**Bos taurus Mitochondrial-processing peptidase subunit beta (PMPCB) [Q3SZ71]**

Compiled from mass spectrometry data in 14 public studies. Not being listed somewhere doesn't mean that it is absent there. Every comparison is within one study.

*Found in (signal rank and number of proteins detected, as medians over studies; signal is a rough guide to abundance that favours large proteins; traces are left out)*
myoblasts  #540 of 4800 (1 study)
liver  #340 of 720 (1 study)
granulosa cells  #990 of 4100 (1 study)
kidney  #1400 of 5200 (1 study)
sperm  #990 of 2100 (2 studies, 840 to 1100)
submandibular gland  #1400 of 3100 (1 study)
embryo  #1000 of 1700 (1 study)
4-6 cell embryo  #1000 of 1600 (1 study)
MDBK cells  #1400 of 3100 (1 study)
MDBK cells (Bos taurus with Caprine alphaherpesvirus 1)  #1400 of 3100 (1 study)
rumen epithelium  #1700 of 3000 (1 study)
testis  #2300 of 4400 (1 study)
arcuate nucleus  #2900 of 4300 (1 study)

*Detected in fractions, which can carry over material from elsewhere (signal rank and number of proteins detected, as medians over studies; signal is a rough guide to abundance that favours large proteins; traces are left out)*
heart, mitochondria  #550 of 3500 (1 study)